**Drosophila melanogaster RpL36A – IP17351p [Q9VLT7]**

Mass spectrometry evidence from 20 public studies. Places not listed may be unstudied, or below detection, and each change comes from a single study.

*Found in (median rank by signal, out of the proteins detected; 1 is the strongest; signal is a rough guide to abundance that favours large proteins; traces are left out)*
testis [#550 of 5700 (1 study)]
prepupa [#640 of 6900 (1 study)]
male accessory gland [#300 of 1500 (1 study)]
S2 cells [#360 of 1400 (1 study)]
larva [#780 of 5100 (2 studies, 71 to 1500)]
S2 cells (Drosophila melanogaster with Cricket paralysis virus) [#420 of 1400 (1 study)]
head [#1300 of 5300 (3 studies, 830 to 1300)]
whole body [#1100 of 3100 (3 studies, 410 to 1200)]
flight muscle [#950 of 2200 (1 study)]
midgut [#1200 of 2400 (1 study)]

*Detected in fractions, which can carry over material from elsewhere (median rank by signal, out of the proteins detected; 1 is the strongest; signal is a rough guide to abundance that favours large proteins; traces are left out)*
embryo, nucleus [#99 of 3600 (1 study)]
L2-4 cells, final pellet [#120 of 3300 (1 study)]
L2-4 cells, membranes [#190 of 3900 (1 study)]
Kc167 cells, nucleus [#180 of 3600 (1 study)]
L2-4 cells, cytoplasm [#180 of 3300 (1 study)]
L2-4 cells, soluble nuclear extract [#270 of 3800 (1 study)]
S2 cells, lipid droplets [#330 of 4100 (1 study)]
L2-4 cells, chromatin [#330 of 3400 (1 study)]
embryo, nuclear matrix [#220 of 1300 (1 study)]

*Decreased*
POLγ exonuclease-deficient mtDNA mutator vs tamas wild-type control [fat body of third instar Drosophila melanogaster larvae]: 2.7x (n=4)

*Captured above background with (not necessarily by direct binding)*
Golgi Mgat2-TurboID vs cytosolic V5-TurboID labeling [NeutrAvidin pull-downs of biotinylated proteins from fat body of Drosophila melanogaster larvae 6 h after wing imaginal disc ablation]: 3.9x (n=3)
ER BirA*G3-ER vs cytosolic V5-TurboID labeling [NeutrAvidin pull-downs of biotinylated proteins from fat body of Drosophila melanogaster larvae 6 h after wing imaginal disc ablation]: 4.5x (n=3)
Golgi Mgat2-TurboID vs cytosolic V5-TurboID labeling [NeutrAvidin pull-downs of biotinylated proteins from fat body of Drosophila melanogaster larvae 0 h after wing imaginal disc ablation]: 5.1x (n=3)
ER BirA*G3-ER vs cytosolic V5-TurboID labeling [NeutrAvidin pull-downs of biotinylated proteins from fat body of Drosophila melanogaster larvae 0 h after wing imaginal disc ablation]: 8x (n=3)
Myc::Ecd wild-type pull-down vs mock [anti-Myc immunoprecipitates from Drosophila melanogaster S2 cells]: 3.8x (n=4)
Myc::Ecd del34 pull-down vs mock [anti-Myc immunoprecipitates from Drosophila melanogaster S2 cells]: 3.2x (n=4)
dSTING-MiniTurbo pull-down vs EGFP control [streptavidin pull-downs of biotinylated proteins from Drosophila S2 cells]: 2.2x (n=6)
SmD3::HA pull-down vs no-tag control [anti-HA pull-downs from wing imaginal discs of third-instar Drosophila melanogaster larvae]: 3.9x (n=4)